**SM 39:2**

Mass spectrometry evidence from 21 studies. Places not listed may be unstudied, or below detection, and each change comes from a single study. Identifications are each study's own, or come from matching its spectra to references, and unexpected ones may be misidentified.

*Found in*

• blood plasma (Homo sapiens) | 10 studies
• blood serum (Homo sapiens) | 3 studies
• kidney (Mus musculus) | 2 studies
• sciatic nerve (Mus musculus) | 2 studies
• blood plasma (Mus musculus) | 2 studies
• Huh7 cells (Homo sapiens) | 1 study
• subcutaneous adipose tissue (Homo sapiens) | 1 study
• pancreatic cyst fluid (Homo sapiens) | 1 study
• skeletal muscle (Homo sapiens) | 1 study
• muscle (Homo sapiens) | 1 study
• umbilical cord blood plasma (Homo sapiens) | 1 study
• cord blood plasma (Homo sapiens) | 1 study
• retina (Mus musculus) | 1 study
• dorsal root ganglion (Mus musculus) | 1 study
• macrophages (Mus musculus) | 1 study
• blood plasma (Rattus norvegicus) | 1 study
• supraspinatus muscle (Rattus norvegicus) | 1 study

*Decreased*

• blood plasma of mice | db/db diabetic vs db/m control | 3.3x (n=5)